== och1, Initiation-specific alpha-1,6-mannosyltransferase, Schizosaccharomyces pombe ==

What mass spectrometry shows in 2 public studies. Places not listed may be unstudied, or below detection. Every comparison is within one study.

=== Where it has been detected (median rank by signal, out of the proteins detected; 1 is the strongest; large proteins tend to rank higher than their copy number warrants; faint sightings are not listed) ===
* cultured cells; #1800 of 3600 (1 study)

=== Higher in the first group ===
* phosphate-free medium for 8 h vs before starvation — Schizosaccharomyces pombe whole-cell lysates — 1.5×
* phosphate-free medium for 12 h vs before starvation — Schizosaccharomyces pombe whole-cell lysates — 1.5×
* phosphate-free medium for 24 h vs before starvation — Schizosaccharomyces pombe whole-cell lysates — 1.7×